**Aedes aegypti 5565754 (K Homology domain-containing protein) [A0A6I8TQG7]**

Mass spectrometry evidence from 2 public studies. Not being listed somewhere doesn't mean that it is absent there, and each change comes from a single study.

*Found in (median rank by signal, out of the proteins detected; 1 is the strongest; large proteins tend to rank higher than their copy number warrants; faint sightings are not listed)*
larva; no. 400 of 860 (1 study)
Aag-2 cells; no. 670 of 1400 (1 study)
Aag-2 cells (Aedes aegypti with Chikungunya virus); no. 650 of 1300 (1 study)